## Cldn15 (Claudin-15), Mus musculus

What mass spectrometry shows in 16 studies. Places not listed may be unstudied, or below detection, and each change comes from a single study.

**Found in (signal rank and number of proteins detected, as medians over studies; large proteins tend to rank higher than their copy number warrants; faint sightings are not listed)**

* small intestine epithelium — rank 1600 of 4200 (2 studies, 1200 to 2000)
* ileum — rank 2300 of 6100 (1 study)
* mesangial cells — rank 2100 of 3500 (1 study)
* intestine — rank 3400 of 6200 (2 studies, 2900 to 3900)
* proximal colon — rank 3400 of 5900 (1 study)
* glomerular endothelial cells — rank 2800 of 4000 (1 study)
* large intestine — rank 3800 of 7300 (1 study)
* small intestine — rank 3800 of 6900 (1 study)
* jejunum — rank 3800 of 6700 (2 studies, 2500 to 5100)
* distal colon — rank 4000 of 6000 (1 study)
* glomerulus — rank 4500 of 7400 (2 studies, 3700 to 5400)
* kidney glomerulus — rank 5000 of 8800 (1 study)
* intestinal epithelial cells — rank 5000 of 7300 (1 study)
* glomeruli — rank 5900 of 9700 (1 study)
* colon — rank 6300 of 9400 (2 studies, 5700 to 6800)

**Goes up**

* differentiated enterocyte-like state (Wnt inhibition with IWP-2) vs crypt-like state (Wnt stimulation with CHIR99021) [mini-gut organoids grown from mouse Lgr5+ intestinal stem cells in Matrigel]: 3.8x (n=3)
* differentiated (Wnt inhibition, IWP-2) vs crypt-like (Wnt stimulation, CHIR99021) [mini-gut organoids grown in Matrigel from mouse Lgr5+ intestinal stem cells]: 3.7x (n=3)

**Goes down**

* treated vs untreated [distal colon of mice]: 2.8x (n=8)

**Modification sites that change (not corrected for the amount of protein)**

* S211 phosphorylation (Q9Z0S5): dexamethasone vs untreated, both unstimulated [mouse 3T3-L1 adipocytes differentiated in culture]: 1.9x lower (n=4)